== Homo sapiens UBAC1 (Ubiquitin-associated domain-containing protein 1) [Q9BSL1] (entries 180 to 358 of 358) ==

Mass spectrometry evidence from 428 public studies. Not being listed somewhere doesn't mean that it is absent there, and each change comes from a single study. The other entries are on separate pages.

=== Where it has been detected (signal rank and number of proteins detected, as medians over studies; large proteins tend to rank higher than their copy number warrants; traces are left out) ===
• skin  no. 3600 of 5200 (1 study)
• iPSC-derived midbrain dopaminergic neurons  no. 4100 of 6800 (2 studies, 3800 to 4300)
• SK-MEL-28 cells  no. 5100 of 11000 (1 study)
• midbrain organoids  no. 3900 of 6300 (1 study)
• mesenchymal stem cells  no. 4100 of 6900 (2 studies, 3400 to 4800)
• SK-N-BE(2) cells  no. 4300 of 7600 (1 study)
• synovial fibroblasts  no. 3900 of 6000 (1 study)
• jejunal enteroids  no. 4100 of 6700 (1 study)
• SK-MEL-2 cells  no. 4100 of 6600 (1 study)
• bone marrow mesenchymal stromal cells  no. 3800 of 5800 (1 study)
• MRC-5 cells  no. 3900 of 5900 (1 study)
• HT-29 cells  no. 4600 of 8300 (4 studies, 3700 to 5100)
• MCF10A cells  no. 4300 of 7300 (4 studies, 4000 to 4400)
• iPSC-derived dopaminergic neurons  no. 4700 of 8800 (1 study)
• skin fibroblasts  no. 4300 of 7300 (2 studies, 3600 to 5100)
• DAOY cells  no. 4200 of 7000 (1 study)
• intestinal organoid monolayers (Homo sapiens with microbial community)  no. 4000 of 6300 (1 study)
• kidney tubular epithelial cells  no. 4900 of 9200 (1 study)
• K029A cells  no. 4000 of 6300 (1 study)
• neural progenitor cells  no. 4400 of 7500 (2 studies, 4200 to 4600)
• MIA PaCa-2 cells  no. 4500 of 7800 (2 studies, 3000 to 6000)
• microglia  no. 4300 of 7200 (1 study)
• MRC-5 cells (Homo sapiens with Simian adenovirus Y25 with Severe acute respiratory syndrome coronavirus 2)  no. 3900 of 5900 (1 study)
• Mono-Mac-6 cells  no. 4000 of 6000 (1 study)
• HFFF2 cells  no. 4200 of 6700 (1 study)
• HFFF2 cells (Homo sapiens with Human betaherpesvirus 5)  no. 4200 of 6800 (1 study)
• A431 cells  no. 4600 of 7900 (1 study)
• MD55A3 cells  no. 4500 of 7700 (1 study)
• colon organoids  no. 4400 of 7500 (1 study)
• cholangiocytes  no. 4500 of 7500 (1 study)
• 293T cells (Homo sapiens with Severe acute respiratory syndrome coronavirus 2)  no. 4500 of 7600 (1 study)
• SH-SY5Y cells  no. 4800 of 8600 (8 studies, middle half 4300 to 5100)
• skin tumor  no. 4200 of 6500 (1 study)
• prostate cancer cells  no. 5100 of 9600 (1 study)
• ML-2 cells  no. 4000 of 5800 (1 study)
• melanoma cells  no. 4500 of 7400 (1 study)
• peripheral blood mononuclear cells  no. 4200 of 6500 (2 studies, 4000 to 4400)
• cardiac organoids  no. 4200 of 6600 (1 study)
• A549 cells  no. 4500 of 7500 (13 studies, middle half 3800 to 5000)
• VL-17A cells  no. 4100 of 6100 (1 study)
• Ewing sarcoma cells  no. 4500 of 7300 (1 study)
• AsPC-1 cells  no. 4300 of 6700 (1 study)
• SKOV3-IP1 cells  no. 4200 of 6300 (1 study)
• hTERT RPE-1 cells  no. 4700 of 7800 (2 studies, 4600 to 4700)
• 293T cells  no. 4600 of 7600 (1 study)
• HCT116 cells  no. 4700 of 7800 (9 studies, middle half 4300 to 5200)
• HaCaT cells (Homo sapiens with Human alphaherpesvirus 1)  no. 4000 of 5800 (1 study)
• MCF7 and T47D cells  no. 4600 of 7400 (1 study)
• MM6 cells  no. 4100 of 5900 (1 study)
• LS1034 cells  no. 4700 of 7900 (1 study)
• Mast97 cells  no. 5000 of 8700 (1 study)
• KCNR cells  no. 5000 of 8700 (1 study)
• exocrine pancreas  no. 4400 of 6700 (1 study)
• COR-L24 cells  no. 5000 of 8500 (1 study)
• breast tumor  no. 4400 of 6700 (1 study)
• SNU-C5 cells (Homo sapiens with Escherichia coli)  no. 5100 of 9100 (1 study)
• SW620 cells  no. 4600 of 7300 (2 studies, 4500 to 4700)
• U2OS cells  no. 4700 of 7600 (5 studies, 2600 to 5300)
• BLM cells  no. 4800 of 7700 (1 study)
• kidney tubulointerstitium  no. 4500 of 6800 (1 study)
• MAST109 cells  no. 5100 of 8700 (1 study)
• lentoid bodies  no. 5100 of 8700 (1 study)
• urothelial cells (Homo sapiens with BK polyomavirus)  no. 4700 of 7500 (1 study)
• embryonic stem cells  no. 5200 of 9000 (3 studies, 4200 to 5900)
• LPS141 cells  no. 5000 of 8200 (1 study)
• cancer-associated fibroblasts  no. 4400 of 6400 (1 study)
• urothelial cells  no. 4800 of 7500 (1 study)
• Calu-3 cells (Homo sapiens with Severe acute respiratory syndrome coronavirus 2)  no. 4800 of 7500 (2 studies)
• iPSC-derived neural cells  no. 5100 of 8300 (1 study)
• Huh7 cells  no. 5000 of 8200 (5 studies, 3800 to 5700)
• SNU-C5 cells  no. 5000 of 8000 (1 study)
• Ramos cells  no. 4600 of 6700 (2 studies, 4500 to 4700)
• induced pluripotent stem cells  no. 5000 of 7800 (5 studies, 2300 to 5400)
• T-REx-293 cells  no. 5300 of 8900 (1 study)
• lung tumor  no. 4600 of 6800 (2 studies, 4500 to 4800)
• iPSC-derived cardiomyocytes  no. 4600 of 6500 (3 studies, 4000 to 4900)
• organotypic epidermis  no. 4600 of 6700 (1 study)
• Ishikawa cells  no. 4700 of 6800 (1 study)
• OPM-2 cells  no. 5100 of 8100 (1 study)
• trophectoderm-like cells  no. 5300 of 8600 (1 study)
• PSN1 cells  no. 5400 of 8900 (1 study)
• MDA-MB-468 cells  no. 6000 of 11000 (1 study)
• CD34+ hematopoietic stem/progenitor cells  no. 4800 of 7000 (1 study)
• Huh7 cells (Homo sapiens with Severe acute respiratory syndrome coronavirus 2)  no. 5000 of 7600 (1 study)
• KYSE-270 cells  no. 5200 of 8300 (1 study)
• HFFF-TERT fibroblasts (Homo sapiens with Human betaherpesvirus 5)  no. 5100 of 7800 (1 study)
• A549 cells (Homo sapiens with Influenza A virus)  no. 5400 of 8800 (2 studies, 5300 to 5600)
• HepG2 cells  no. 5400 of 8500 (3 studies, 5100 to 5700)
• BE(2)-C cells  no. 5100 of 7400 (1 study)
• SW1463 cells  no. 5500 of 8600 (1 study)
• LP-1 cells  no. 5300 of 8100 (1 study)
• NCI-H2030 cells  no. 5300 of 7900 (1 study)
• induced neurons  no. 5400 of 8100 (2 studies, 4200 to 6600)
• blood outgrowth endothelial cells  no. 5500 of 8300 (1 study)
• cultured cancer cells  no. 5600 of 8300 (1 study)
• NCI-H660 cells  no. 5900 of 9500 (1 study)
• aortic endothelial cells  no. 5700 of 8600 (1 study)
• cardiac endothelial cells  no. 5800 of 8400 (1 study)
• endothelial colony forming cells  no. 5800 of 8300 (1 study)
• ARPE-19 cells  no. 5800 of 8300 (1 study)
• LS180 cells  no. 6600 of 11000 (1 study)
• kidney endothelial cells  no. 5900 of 8500 (1 study)
• PANC-1 cells  no. 6000 of 8600 (1 study)
• D283 Med cells  no. 6600 of 9600 (1 study)

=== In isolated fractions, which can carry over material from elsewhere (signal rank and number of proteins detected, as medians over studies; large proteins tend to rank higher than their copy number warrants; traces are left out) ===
• K562 cells, lysosomal insoluble fraction  no. 230 of 3600 (1 study)
• red blood cells, membranes  no. 270 of 1100 (1 study)
• K562 cells, NP-40-soluble fraction  no. 790 of 5400 (1 study)

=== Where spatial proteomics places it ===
• cytosol  U2OS cells, Flp-In 293 cells, HEK293 cells, SGBS adipocytes, SGBS preadipocytes, CFBE41o- cells

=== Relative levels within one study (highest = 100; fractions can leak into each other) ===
• HCC1937 cells 100, SUM185PE cells 92, MDA-MB-468 cells 70, MDA-MB-231 cells 63, down to MDA-MB-453 cells 51
• SET-2 cells 100, UT-7 cells 82, HEL92.1.7 cells 36, PLB-985 cells 27, down to THP-1 cells 7
• G-361 cells 100, A375 cells 88, SK-MEL-1 cells 88, SH-4 cells 65, down to RPMI-7951 cells 33
• CAL-33 cells 100, SK-N-AS cells 43, HEK293T cells 42, Jurkat cells 25
• white adipose tissue 100, stromal vascular fraction 61, adipocytes 33
• K562 cells 100, NCI-H1975 cells 12, SK-MEL-2 cells 11, SK-MEL-147 cells 11, down to NCI-H2030 cells 5
• reticulocytes 100, red blood cells 81, bone marrow reticulocytes 43
• fractions of neural stem cells: cytosol 100, whole 83, nucleus 26
• K562 cells 100, MOLM-16 cells 49, NOMO-1 cells 18

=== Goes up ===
• gemcitabine (20 nM, 24 h) vs untreated — human A375 melanoma cells — 1.6-fold (n=3)
• EBV infection (4 days) vs uninfected — primary B cells isolated from human peripheral blood and cultured — 2-fold (n=3)
• EBV infection (7 days) vs uninfected — primary B cells isolated from human peripheral blood and cultured — 1.8-fold (n=3)
• EBV infection (14 days) vs uninfected — primary B cells isolated from human peripheral blood and cultured — 1.9-fold (n=3)
• EBV infection (28 days) vs uninfected — primary B cells isolated from human peripheral blood and cultured — 2-fold (n=3)
• 7 days storage vs immediate processing, citrate tube — large extracellular vesicles isolated from blood plasma of healthy adults — quantified only in Citrate 7 d (n=3)
• SARS-CoV-2 infection (24 h) vs mock — human Calu-3 cells — 1.5-fold (n=3)
• late basophilic stage vs proerythroblast/early basophilic stage — FACS-sorted erythroid cells from in vitro differentiation of human CD34+ hematopoietic stem and progenitor cells — 1.6-fold (n=4)
• 14 days on 3D PDMS scaffolds vs day 0 — CD34-positive hematopoietic stem cells from mobilized peripheral blood of healthy donors, expanded in vitro — 2.2-fold (n=4)
• day 1 vs day 0 of neuronal differentiation — H9 human embryonic stem cells differentiating into induced neurons by NGN2 induction — 1.4-fold (n=2)
• day 2 vs day 0 of neuronal differentiation — H9 human embryonic stem cells differentiating into induced neurons by NGN2 induction — 1.8-fold (n=2)
• day 4 vs day 0 of neuronal differentiation — H9 human embryonic stem cells differentiating into induced neurons by NGN2 induction — 1.7-fold (n=2)
• day 6 vs day 0 of neuronal differentiation — H9 human embryonic stem cells differentiating into induced neurons by NGN2 induction — 1.8-fold (n=2)
• iPSC 201B7 vs parental dermal fibroblasts — human induced pluripotent stem cells 201B7 vs human dermal fibroblasts HDF1388 in culture — 2.3-fold (n=3)
• aneurysm tissue without thrombus vs control aorta — infrarenal abdominal aorta tissue from human adults — 3.3-fold (n=5)
• ATP6V1E1 knockdown vs non-targeting control — lysosomes isolated by Lyso-IP from human K562 CRISPRi cells (total lysosomal extract) — 1.4-fold (n=3)
• differentiation day 4 (96 h) vs proliferating myoblasts (day -1) — immortalized human KM155C25 skeletal muscle satellite cells — 1.3-fold (n=3)
• tamoxifen-resistant (TAMR) vs parental, both serum-starved and unstimulated — human MCF7 breast cancer cells — 1.6-fold (n=3)
• 2 days after wounding vs 1 day after wounding — full-thickness skin biopsies from leg wounds of healthy older adults — 2.2-fold (n=14)
• 7 days after wounding vs 1 day after wounding — full-thickness skin biopsies from leg wounds of healthy older adults — 1.8-fold (n=14)
• periprosthetic joint infection vs non-infectious arthroplasty failure — sonicate fluid from arthroplasty components removed at revision surgery from people — 2.1-fold (n=24)
• reconditioning with whole blood vs decellularized — tissue-engineered human veins — 3.1-fold (n=15)

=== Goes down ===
• bone marrow (immature) reticulocytes vs circulating reticulocytes — human bone marrow reticulocytes vs human circulating reticulocytes isolated from peripheral blood — 2.4-fold (n=4)
• triple-negative breast tumor vs matched adjacent non-tumor tissue — surgically resected breast tissue from patients with triple-negative breast cancer — 2.3-fold (n=9)
• tazemetostat vs DMSO, wild-type HIV-1 infection — human CD4+ T cells infected in vitro with wild-type HIV-1 — 1.6-fold (n=6)
• indisulam (24 h) vs DMSO — human HCT116 cells — 2.3-fold (n=6)
• PSTK knockout vs wild type — human HT-1080 cells — 2.1-fold (n=5)
• PSTK knockout vs wild type, both treated with BSO — human HT-1080 cells — 2.5-fold (n=5)
• Zika virus infection vs mock, in empty-vector control cells — human Huh7.5 hepatoma cells transduced with lentivirus — 3.3-fold (n=4)
• day 8 vs day 0 of neuronal differentiation — H9 human embryonic stem cells differentiating into induced neurons by NGN2 induction — 1.3-fold (n=2)
• day 10 vs day 0 of neuronal differentiation — H9 human embryonic stem cells differentiating into induced neurons by NGN2 induction — 1.3-fold (n=2)
• day 3 of neuronal differentiation vs undifferentiated iPSCs — human KOLF2.1J iPSCs differentiated into neurons in culture — 1.6-fold (n=5)
• day 7 of neuronal differentiation vs undifferentiated iPSCs — human KOLF2.1J iPSCs differentiated into neurons in culture — 5.3-fold (n=5)
• day 10 of neuronal differentiation vs undifferentiated iPSCs — human KOLF2.1J iPSCs differentiated into neurons in culture — 2.2-fold (n=5)
• day 14 of neuronal differentiation vs undifferentiated iPSCs — human KOLF2.1J iPSCs differentiated into neurons in culture — 1.7-fold (n=5); this study has 2 more such comparisons
• day 4 of differentiation vs day 0 iPSCs — human Ff-I01 iPSCs differentiated into hepatocyte-like cells in 2D culture — 1.8-fold (n=2)
• day 7 of differentiation vs day 0 iPSCs — human Ff-I01 iPSCs differentiated into hepatocyte-like cells in 2D culture — 2.6-fold (n=3)
• day 9 of differentiation vs day 0 iPSCs — human Ff-I01 iPSCs differentiated into hepatocyte-like cells in 2D culture — 2.7-fold (n=3)
• day 11 of differentiation vs day 0 iPSCs — human Ff-I01 iPSCs differentiated into hepatocyte-like cells in 2D culture — 2.7-fold (n=3); this study has 3 more such comparisons
• 10 nM R1881 vs ethanol vehicle — human LNCaP cells grown in charcoal-stripped serum medium — 2-fold (n=3)
• lung tumor vs normal tumor-adjacent tissue — lung tissue of non-small cell lung cancer patients — 1.8-fold (n=25)
• co-culture with neural progenitor cells vs spheroids alone — human MCF-7 breast cancer cells FACS-sorted from 3D spheroids — 1.6-fold (n=4)
• WEHI-092 (10 µM, 24 h) vs DMSO — human MDA-MB-231 breast cancer cells — 1.5-fold (n=4)
• 500 nM brequinar (7 days) vs DMSO — human PaTu-8902 pancreatic cancer cells — 1.5-fold (n=3)
• 5 uM brequinar (7 days) vs DMSO — human PaTu-8902 pancreatic cancer cells — 1.4-fold (n=3)
• hypoxia vs normoxia, both at pH 7.4 — human SW1222 colorectal cancer cells — 2.1-fold (n=3)

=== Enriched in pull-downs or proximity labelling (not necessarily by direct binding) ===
• IL-23alpha co-IP vs empty vector, both UV-irradiated — co-immunoprecipitates from transfected human cells — 4.1-fold (n=3)
• ubiquitin pull-down vs empty beads — Strep-Tactin pull-downs from human HEK293T cell lysate — quantified only in ubiquitin (n=3)
• Strep-tagged ubiquitin pull-down vs empty beads — Strep-Tactin pull-downs from human HEK293T whole cell extract — 28-fold (n=3)
• BirA-TRIM2 wild type vs BirA alone, no proteasome inhibitor — streptavidin pull-downs of biotinylated AviTag-ubiquitin from human HEK293T cells co-expressing HA-BirA fusions — 2.2-fold (n=2)
• Flag-Tet2CD pull-down vs empty vector pull-down — anti-FLAG pull-downs from human SW480 colon cancer cells — quantified only in SW480 Tet2CD (n=3, technical repeats)
• Flag-Tet2CD pull-down vs empty vector pull-down — anti-FLAG pull-downs from human SW620 colon cancer cells — quantified only in SW620 Tet2CD (n=3, technical repeats)

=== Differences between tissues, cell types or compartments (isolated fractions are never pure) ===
• nucleus vs cytosol, resting cells — Homo sapiens CD4+ T cells — 4.2-fold lower (n=3)
• membrane/organelle fraction vs cytosol, resting cells — Homo sapiens CD4+ T cells — 3.1-fold lower (n=3)
• foreskin fibroblasts vs HS980 embryonic stem cells — Homo sapiens — 1.4-fold lower (n=3)
• microsomes vs cell lysate — human HEK293T cells expressing cleavable epitope-tagged REEP5 — 1.4-fold lower (n=3)
• nucleus vs whole cell input — human neural stem cells — 2.6-fold lower (n=4)
• nucleus vs cytosol — human neural stem cells — 3.5-fold lower (n=4)
• RKO cells vs iPSCs — Homo sapiens — 1.5-fold higher (n=3)
• skull vs pelvis — Homo sapiens — 1.9-fold higher (n=15)

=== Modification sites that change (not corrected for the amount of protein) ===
• K56 ubiquitination (GlyGly-Lys) (Q9BSL1): SARS-CoV-2 infection (24 h) vs mock — human A549-ACE2 cells — 2.1-fold lower (n=4)
• S98 phosphorylation (Q9BSL1): okadaic acid vs untreated — human retinal pigment epithelial cells — 1.4-fold lower (n=3)